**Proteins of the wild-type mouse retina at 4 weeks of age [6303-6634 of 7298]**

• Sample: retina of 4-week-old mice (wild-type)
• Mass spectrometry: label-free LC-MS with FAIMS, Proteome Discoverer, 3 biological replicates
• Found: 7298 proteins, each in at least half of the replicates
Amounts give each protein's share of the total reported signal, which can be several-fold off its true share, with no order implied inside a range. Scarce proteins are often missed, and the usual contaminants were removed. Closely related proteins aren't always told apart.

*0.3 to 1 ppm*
Gene	Protein id	Protein
Abca3	Q8R420	Phospholipid-transporting ATPase ABCA3
Actr3b	Q641P0	Actin-related protein 3B
Acvr2a	P27038	Activin receptor type-2A
Adat3	Q6PAT0	Probable inactive tRNA-specific adenosine deaminase-like protein 3
Adck2	Q6NSR3	Uncharacterized aarF domain-containing protein kinase 2
Afm	O89020	Afamin
Alkbh8	Q80Y20	tRNA (carboxymethyluridine(34)-5-O)-methyltransferase ALKBH8
Apbb1ip	Q8R5A3	Amyloid beta A4 precursor protein-binding family B member 1-interacting protein
Apc2	Q9Z1K7	Adenomatous polyposis coli protein 2
Arg2	O08691	Arginase-2, mitochondrial
Arhgap18	Q8K0Q5	Rho GTPase-activating protein 18
Arhgap33	Q80YF9	Rho GTPase-activating protein 33
Ark2n	Q8BH50	Protein ARK2N
Arl14ep	Q8BIX3	ARL14 effector protein
Atg14	Q8CDJ3	Beclin 1-associated autophagy-related key regulator
Atp7a	Q64430	Copper-transporting ATPase 1
B3galt2	O54905	Beta-1,3-galactosyltransferase 2
B4galt7	Q8R087	Beta-1,4-galactosyltransferase 7
Baiap2	Q8BKX1	BAR/IMD domain-containing adapter protein 2
Bcor	Q8CGN4	BCL-6 corepressor
Cacul1	Q8R0X2	CDK2-associated and cullin domain-containing protein 1
Ccdc174	Q3U155	Coiled-coil domain-containing protein 174
Cdk4	P30285	Cyclin-dependent kinase 4
Chpt1	Q8C025	Cholinephosphotransferase 1
Clk2	O35491	Dual specificity protein kinase CLK2
Cntnap5a	Q0V8T9	Contactin-associated protein like 5-1
Creg1	O88668	Protein CREG1
Crhr1	P35347	Corticotropin-releasing factor receptor 1
Csrp3	P50462	Cysteine and glycine-rich protein 3
Ctnnal1	O88327	Alpha-catulin
Ctsz	Q9WUU7	Cathepsin Z
Cyp27a1	Q9DBG1	Sterol 26-hydroxylase, mitochondrial
Cyp4f14	Q9EP75	Leukotriene-B4 omega-hydroxylase 3
D17h6s53e	Q9Z1R4	Uncharacterized protein C6orf47 homolog
Ddb2	Q99J79	DNA damage-binding protein 2
Ddx31	Q6NZQ2	ATP-dependent DNA helicase DDX31
Dock10	Q8BZN6	Dedicator of cytokinesis protein 10
Dph2	Q9CR25	2-(3-amino-3-carboxypropyl)histidine synthase subunit 2
Elk1	P41969	ETS domain-containing protein Elk-1
Elmo3	Q8BYZ7	Engulfment and cell motility protein 3
Epc2	Q8C0I4	Enhancer of polycomb homolog 2
Epha8	O09127	Ephrin type-A receptor 8
Ezh1	P70351	Histone-lysine N-methyltransferase EZH1
Fbh1	Q8K2I9	F-box DNA helicase 1
Fbxl4	Q8BH70	F-box/LRR-repeat protein 4
Fgf1	P61148	Fibroblast growth factor 1
Fkbp9	Q9Z247	Peptidyl-prolyl cis-trans isomerase FKBP9
Flt1	P35969	Vascular endothelial growth factor receptor 1
Fn1	P11276	Fibronectin
Frmd8	Q3UFK8	FERM domain-containing protein 8
Fut11	Q8BHC9	GDP-fucose protein O-fucosyltransferase 4
Gfer	P56213	FAD-linked sulfhydryl oxidase ALR
Gfod1	Q3UHD2	Glucose-fructose oxidoreductase domain-containing protein 1
Glrx2	Q923X4	Glutaredoxin-2, mitochondrial
Gpc1	Q9QZF2	Glypican-1
Gpld1	O70362	Phosphatidylinositol-glycan-specific phospholipase D
Grb14	Q9JLM9	Growth factor receptor-bound protein 14
Grid2	Q61625	Glutamate receptor ionotropic, delta-2
Grm3	Q9QYS2	Metabotropic glutamate receptor 3
Grm4	Q68EF4	Metabotropic glutamate receptor 4
Gstm2	P15626	Glutathione S-transferase Mu 2
Gtf2h3	Q8VD76	General transcription factor IIH subunit 3
Hdac8	Q8VH37	Histone deacetylase 8
Heg1	E9Q7X6	Protein HEG homolog 1
Hivep2	Q3UHF7	Transcription factor HIVEP2
Hspg2	Q05793	Basement membrane-specific heparan sulfate proteoglycan core protein
Hykk	Q5U5V2	Hydroxylysine kinase
Ighm	P01872	Immunoglobulin heavy constant mu
Irs2	P81122	Insulin receptor substrate 2
Itga9	B8JK39	Integrin alpha-9
Jph3	Q9ET77	Junctophilin-3
Kctd6	Q8BNL5	BTB/POZ domain-containing protein KCTD6
Kctd7	Q8BJK1	BTB/POZ domain-containing protein KCTD7
Kdelr1	Q99JH8	ER lumen protein-retaining receptor 1
Kdm2b	Q6P1G2	Lysine-specific demethylase 2B
Kirrel3	Q8BR86	Kin of IRRE-like protein 3
Klhl20	Q8VCK5	Kelch-like protein 20
Kng1	O08677	Kininogen-1
Lama5	Q61001	Laminin subunit alpha-5
Lamtor1	Q9CQ22	Ragulator complex protein LAMTOR1
Lgi1	Q9JIA1	Leucine-rich glioma-inactivated protein 1
Lingo2	Q3URE9	Leucine-rich repeat and immunoglobulin-like domain-containing nogo receptor-interacting protein 2
Lmnb2	P21619	Lamin-B2
Manba	Q8K2I4	Beta-mannosidase
Map3k13	Q1HKZ5	Mitogen-activated protein kinase kinase kinase 13
Mapk8ip2	Q9ERE9	C-Jun-amino-terminal kinase-interacting protein 2
Mapkbp1	Q6NS57	Mitogen-activated protein kinase-binding protein 1
Mcm6	P97311	DNA replication licensing factor MCM6
Med13l	Q6JPI3	Mediator of RNA polymerase II transcription subunit 13-like
Meis2	P97367	Homeobox protein Meis2
Mettl22	Q8R1C6	Methyltransferase-like protein 22
Mettl25b	Q8BZG5	Methyltransferase-like protein 25B
Mettl4	Q3U034	N(6)-adenine-specific methyltransferase METTL4
Mex3b	Q69Z36	RNA-binding protein MEX3B
Micall2	Q3TN34	MICAL-like protein 2
Mmachc	Q9CZD0	Cyanocobalamin reductase / alkylcobalamin dealkylase
Mrc2	Q64449	C-type mannose receptor 2
Mrpl30	Q9D7N6	Large ribosomal subunit protein uL30m
Mrpl39	Q9JKF7	Large ribosomal subunit protein mL39
Mtmr12	Q80TA6	Myotubularin-related protein 12
Myl6	Q60605	Myosin light polypeptide 6
Mynn	Q99MD8	Myoneurin
Myo7b	Q99MZ6	Unconventional myosin-VIIb
Naf1	Q3UMQ8	H/ACA ribonucleoprotein complex non-core subunit NAF1
Ncoa3	O09000	Nuclear receptor coactivator 3
Nedd1	P33215	Protein NEDD1
Nefm	P08553	Neurofilament medium polypeptide
Nepro	Q8R2U2	Nucleolus and neural progenitor protein
Nkiras1	Q8CEC5	NF-kappa-B inhibitor-interacting Ras-like protein 1
Nol7	Q9D7Z3	U3 small nucleolar RNA-associated protein NOL7
Nsmce1	Q9D720	Non-structural maintenance of chromosomes element 1 homolog
Nt5m	Q8VCE6	5'(3')-deoxyribonucleotidase, mitochondrial
Nyx	P83503	Nyctalopin
Ogfod3	Q9D136	2-oxoglutarate and iron-dependent oxygenase domain-containing protein 3
Orai2	Q8BH10	Protein orai-2
Papln	Q9EPX2	Papilin
Parp12	Q8BZ20	Protein mono-ADP-ribosyltransferase PARP12
Peg3	Q3URU2	Paternally-expressed gene 3 protein
Phf23	Q8BSN5	PHD finger protein 23
Pik3r3	Q64143	Phosphatidylinositol 3-kinase regulatory subunit gamma
Pkd2	O35245	Polycystin-2
Pla2g4a	P47713	Cytosolic phospholipase A2
Plaat3	Q8R3U1	Phospholipase A and acyltransferase 3
Plbd2	Q3TCN2	Putative phospholipase B-like 2
Plce1	Q8K4S1	1-phosphatidylinositol 4,5-bisphosphate phosphodiesterase epsilon-1
Plekhm1	Q7TSI1	Pleckstrin homology domain-containing family M member 1
Plekhm3	Q8BM47	Pleckstrin homology domain-containing family M member 3
Plg	P20918	Plasminogen
Plxdc1	Q91ZV7	Plexin domain-containing protein 1
Polg	P54099	DNA polymerase subunit gamma-1
Polr3f	Q921X6	DNA-directed RNA polymerase III subunit RPC6
Polrmt	Q8BKF1	DNA-directed RNA polymerase, mitochondrial
Popdc1	Q9ES83	Popeye domain-containing protein 1
Ppp4r4	Q8C0Y0	Serine/threonine-protein phosphatase 4 regulatory subunit 4
Prdm10	Q3UTQ7	PR domain zinc finger protein 10
Prdm13	E9PZZ1	PR domain zinc finger protein 13
Prkd3	Q8K1Y2	Serine/threonine-protein kinase D3
Prrt4	B2RU40	Proline-rich transmembrane protein 4
Psmb8	P28063	Proteasome subunit beta type-8
Ptprm	P28828	Receptor-type tyrosine-protein phosphatase mu
Pus3	Q9JI38	tRNA pseudouridine(38/39) synthase
Pycr1	Q922W5	Pyrroline-5-carboxylate reductase 1, mitochondrial
Q8BGC1	Q8BGC1	UPF0489 protein C5orf22 homolog
R3hcc1l	Q8BJM3	Coiled-coil domain-containing protein R3HCC1L
Rad1	Q9QWZ1	Cell cycle checkpoint protein RAD1
Rapgef5	Q8C0Q9	Rap guanine nucleotide exchange factor 5
Rasgrp2	Q9QUG9	RAS guanyl-releasing protein 2
Reps2	Q80XA6	RalBP1-associated Eps domain-containing protein 2
Retreg1	Q8VE91	Reticulophagy regulator 1
Rfx5	Q9JL61	DNA-binding protein Rfx5
Rgl1	Q60695	Ral guanine nucleotide dissociation stimulator-like 1
Rgp1	Q8BHT7	RAB6A-GEF complex partner protein 2
Rnf13	O54965	E3 ubiquitin-protein ligase RNF13
Rrm2b	Q6PEE3	Ribonucleoside-diphosphate reductase subunit M2 B
Rrp1	P56183	Ribosomal RNA processing protein 1 homolog A
Rundc1	Q0VDN7	RUN domain-containing protein 1
Rwdd1	Q9CQK7	RWD domain-containing protein 1
Sacs	Q9JLC8	Sacsin
Sbk1	Q8QZX0	Serine/threonine-protein kinase SBK1
Scnm1	Q8K136	Sodium channel modifier 1
Sdhaf1	Q3U276	Succinate dehydrogenase assembly factor 1, mitochondrial
Sema4g	Q9WUH7	Semaphorin-4G
Sema6a	O35464	Semaphorin-6A
Serpinc1	P32261	Antithrombin-III
Siah1a	P61092	E3 ubiquitin-protein ligase SIAH1A
Slc11a2	P49282	Natural resistance-associated macrophage protein 2
Slc1a1	P51906	Excitatory amino acid transporter 3
Slc25a24	Q8BMD8	Mitochondrial adenyl nucleotide antiporter SLC25A24
Slc38a9	Q8BGD6	Neutral amino acid transporter 9
Slc39a12	Q5FWH7	Zinc transporter ZIP12
Slc6a15	Q8BG16	Sodium-dependent neutral amino acid transporter B(0)AT2
Slc7a11	Q9WTR6	Cystine/glutamate transporter
Slitrk3	Q810B9	SLIT and NTRK-like protein 3
Slitrk6	Q8C110	SLIT and NTRK-like protein 6
Smyd4	Q8BTK5	Protein-lysine N-methyltransferase SMYD4
Sorbs3	Q9R1Z8	Vinexin
Speg	Q62407	Striated muscle-specific serine/threonine-protein kinase
Ssbp2	Q9CYZ8	Single-stranded DNA-binding protein 2
St3gal1	P54751	CMP-N-acetylneuraminate-beta-galactosamide-alpha-2,3-sialyltransferase 1
St7l	Q8K4P7	Suppressor of tumorigenicity 7 protein-like
Stam2	O88811	Signal transducing adapter molecule 2
Stat6	P52633	Signal transducer and transcription activator 6
Stk16	O88697	Serine/threonine-protein kinase 16
Supt20h	Q7TT00	Transcription factor SPT20 homolog
Suz12	Q80U70	Polycomb protein Suz12
Tacc1	Q6Y685	Transforming acidic coiled-coil-containing protein 1
Tada1	Q99LM9	Transcriptional adapter 1
Tbc1d12	Q6A039	TBC1 domain family member 12
Tceal3	Q8R0A5	Transcription elongation factor A protein-like 3
Tmem50a	Q9CXL1	Transmembrane protein 50A
Tmprss5	Q9ER04	Transmembrane protease serine 5
Tor1aip2	Q8BYU6	Torsin-1A-interacting protein 2
Tpgs1	Q99MS8	Tubulin polyglutamylase complex subunit 1
Tpra1	Q99MU1	Transmembrane protein adipocyte-associated 1
Trabd	Q99JY4	TraB domain-containing protein
Tsen2	Q6P7W5	tRNA-splicing endonuclease subunit Sen2
Tspyl2	Q7TQI8	Testis-specific Y-encoded-like protein 2
Ttn	A2ASS6	Titin
Ubac1	Q8VDI7	Ubiquitin-associated domain-containing protein 1
Ube2q2	Q8K2Z8	Ubiquitin-conjugating enzyme E2 Q2
Ubxn2b	Q0KL01	UBX domain-containing protein 2B
Uevld	Q3U1V6	Ubiquitin-conjugating enzyme E2 variant 3
Unc5c	O08747	Netrin receptor UNC5C
Usb1	Q91W78	U6 snRNA phosphodiesterase 1
Utp14a	Q640M1	U3 small nucleolar RNA-associated protein 14 homolog A
Utp20	Q5XG71	Small subunit processome component 20 homolog
Vps37b	Q8R0J7	Vacuolar protein sorting-associated protein 37B
Vps72	Q62481	Vacuolar protein sorting-associated protein 72 homolog
Wdr59	Q8C0M0	GATOR2 complex protein WDR59
Whr1	Q9JHN8	Winged helix repair factor 1
Yaf2	Q99LW6	YY1-associated factor 2
Zbtb8os	Q505B7	Protein archease
Zbtb9	Q8CDC7	Zinc finger and BTB domain-containing protein 9
Zc3h12c	Q5DTV4	Probable ribonuclease ZC3H12C
Zcchc7	B1AX39	Zinc finger CCHC domain-containing protein 7
Zdhhc20	Q5Y5T1	Palmitoyltransferase ZDHHC20
Zeb1	Q64318	Zinc finger E-box-binding homeobox 1
Zfand6	Q9DCH6	AN1-type zinc finger protein 6
Zfat	Q7TS63	Zinc finger protein ZFAT
Zfhx4	Q9JJN2	Zinc finger homeobox protein 4
Znf12	Q7TSI0	Zinc finger protein 12
Znf329	Q6GQR8	Zinc finger protein 329
Znf335	A2A5K6	Zinc finger protein 335
Znf521	Q6KAS7	Zinc finger protein 521
Znf526	Q8BI66	Zinc finger protein 526
Znf569	Q80W31	Zinc finger protein 569
Znf639	Q99KZ6	Zinc finger protein 639
Znf654	Q9DAU9	Zinc finger protein 654

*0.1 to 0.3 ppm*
Symbol	Accession	Name
Ano1	Q8BHY3	Anoctamin-1
Arid5b	Q8BM75	AT-rich interactive domain-containing protein 5B
Atat1	Q8K341	Alpha-tubulin N-acetyltransferase 1
Atg2a	Q6P4T0	Autophagy-related protein 2 homolog A
Atn1	O35126	Atrophin-1
Atp2a1	Q8R429	Sarcoplasmic/endoplasmic reticulum calcium ATPase 1
Atp9b	P98195	Probable phospholipid-transporting ATPase IIB
Brms1l	Q3U1T3	Breast cancer metastasis-suppressor 1-like protein
Cabp4	Q8VHC5	Calcium-binding protein 4
Cacna1c	Q01815	Voltage-dependent L-type calcium channel subunit alpha-1C
Capn6	O35646	Calpain-6
Cbx6	Q9DBY5	Chromobox protein homolog 6
Ccne1	Q61457	G1/S-specific cyclin-E1
Chfr	Q810L3	E3 ubiquitin-protein ligase CHFR
Chrnb2	Q9ERK7	Neuronal acetylcholine receptor subunit beta-2
Col18a1	P39061	Collagen alpha-1(XVIII) chain
Cript	O70333	Cysteine-rich PDZ-binding protein
Ctbs	Q8R242	Di-N-acetylchitobiase
Cyp2u1	Q9CX98	Cytochrome P450 2U1
Dapk3	O54784	Death-associated protein kinase 3
Dcun1d4	Q8CCA0	DCN1-like protein 4
Decr2	Q9WV68	Peroxisomal 2,4-dienoyl-CoA reductase [(3E)-enoyl-CoA-producing]
Dffa	O54786	DNA fragmentation factor subunit alpha
Dhrs3	O88876	Short-chain dehydrogenase/reductase 3
Dnajc1	Q61712	DnaJ homolog subfamily C member 1
Eef1akmt4-Ece2	P0DPD9	EEF1AKMT4-ECE2 readthrough transcript protein
Eif2s3y	Q9Z0N2	Eukaryotic translation initiation factor 2 subunit 3, Y-linked
Fbll1	Q80WS3	RNA 2'-O-methyltransferase FBLL1
Fbrs	Q8R089	Probable fibrosin-1
Fbxo44	Q8BK26	F-box only protein 44
Fibcd1	A2AV25	Fibrinogen C domain-containing protein 1
Fmnl3	Q6ZPF4	Formin-like protein 3
Fnbp4	Q6ZQ03	Formin-binding protein 4
Gfap	P03995	Glial fibrillary acidic protein
Gpank1	Q61858	G patch domain and ankyrin repeat-containing protein 1
Gtf2ird2	Q99NI3	General transcription factor II-I repeat domain-containing protein 2
Hycc1	Q6P9N1	Hyccin
Ikbip	Q9DBZ1	Inhibitor of nuclear factor kappa-B kinase-interacting protein
Il1rapl1	P59823	Interleukin-1 receptor accessory protein-like 1
Kcna1	P16388	Potassium voltage-gated channel subfamily A member 1
Lgals3	P16110	Galectin-3
Lrrc24	Q8BHA1	Leucine-rich repeat-containing protein 24
Mapkapk5	O54992	MAP kinase-activated protein kinase 5
Met	P16056	Hepatocyte growth factor receptor
Mettl15	Q9DCL4	12S rRNA N(4)-cytidine methyltransferase METTL15
Mgat1	P27808	Alpha-1,3-mannosyl-glycoprotein 2-beta-N-acetylglucosaminyltransferase
Mnat1	P51949	CDK-activating kinase assembly factor MAT1
Mrps21	P58059	Small ribosomal subunit protein bS21m
Mthfs	Q9D110	5-formyltetrahydrofolate cyclo-ligase
Myrip	Q8K3I4	Rab effector MyRIP
Nefh	P19246	Neurofilament heavy polypeptide
Nherf2	Q9JHL1	Na(+)/H(+) exchange regulatory cofactor NHE-RF2
Olfm3	P63056	Noelin-3
Pcp2	P12660	Purkinje cell protein 2
Pex13	Q9D0K1	Peroxisomal membrane protein PEX13
Phospho1	Q8R2H9	Phosphoethanolamine/phosphocholine phosphatase
Phrf1	A6H619	PHD and RING finger domain-containing protein 1
Pid1	Q3UBG2	PTB-containing, cubilin and LRP1-interacting protein
Pih1d1	Q9CQJ2	PIH1 domain-containing protein 1
Pm20d2	A3KG59	Xaa-Arg dipeptidase
Pot1	Q91WC1	Protection of telomeres protein 1
Prmt6	Q6NZB1	Protein arginine N-methyltransferase 6
Q8R092	Q8R092	Protein C1orf43 homolog
Rab34	Q64008	Ras-related protein Rab-34
Rap2c	Q8BU31	Ras-related protein Rap-2c
Rassf4	Q8CB96	Ras association domain-containing protein 4
Rem2	Q8VEL9	GTP-binding protein REM 2
Rgl2	Q61193	Ral guanine nucleotide dissociation stimulator-like 2
Ripk1	Q60855	Receptor-interacting serine/threonine-protein kinase 1
Rpl7l1	Q9D8M4	Large ribosomal subunit protein uL30-like 1
Rpp14	Q9CQH8	Ribonuclease P protein subunit p14
Rsc1a1	Q9ER99	Regulatory solute carrier protein family 1 member 1
Rtn4rl1	Q8K0S5	Reticulon-4 receptor-like 1
Scaf1	Q5U4C3	Splicing factor, arginine/serine-rich 19
Senp1	P59110	Sentrin-specific protease 1
Sfrp1	Q8C4U3	Secreted frizzled-related protein 1
Sipa1	P46062	Signal-induced proliferation-associated protein 1
Slc4a2	P13808	Anion exchange protein 2
Slx4ip	Q9D7Y9	Protein SLX4IP
Smarca1	Q6PGB8	SWI/SNF-related matrix-associated actin-dependent regulator of chromatin subfamily A member 1
Snx33	Q4VAA7	Sorting nexin-33
Snx7	Q9CY18	Sorting nexin-7
Sp1	O89090	Transcription factor Sp1
Spred3	Q6P6N5	Sprouty-related, EVH1 domain-containing protein 3
St8sia1	Q64687	Alpha-N-acetylneuraminide alpha-2,8-sialyltransferase
Tbl3	Q8C4J7	Transducin beta-like protein 3
Thg1l	Q9CY52	Probable tRNA(His) guanylyltransferase
Tmem132d	Q76HP3	Transmembrane protein 132D
Trim46	Q7TNM2	Tripartite motif-containing protein 46
Tspan14	Q8QZY6	Tetraspanin-14
Tti2	Q8BGV4	TELO2-interacting protein 2
Ubap1	Q8BH48	Ubiquitin-associated protein 1
Ube2a	Q9Z255	Ubiquitin-conjugating enzyme E2 A
Ube2d3	P61079	Ubiquitin-conjugating enzyme E2 D3
Unc119b	Q8C4B4	Protein unc-119 homolog B
Usp3	Q91W36	Ubiquitin carboxyl-terminal hydrolase 3
Utp15	Q8C7V3	U3 small nucleolar RNA-associated protein 15 homolog
Wrap73	Q9JM98	WD repeat-containing protein WRAP73
Zfhx3	Q61329	Zinc finger homeobox protein 3
Zmym5	Q3U2E2	Zinc finger MYM-type protein 5
Znf354c	Q571J5	Zinc finger protein 354C
Znf382	B2RXC5	Zinc finger protein 382
Znf771	Q8BJ90	Zinc finger protein 771
Zswim3	Q8CFL8	Zinc finger SWIM domain-containing protein 3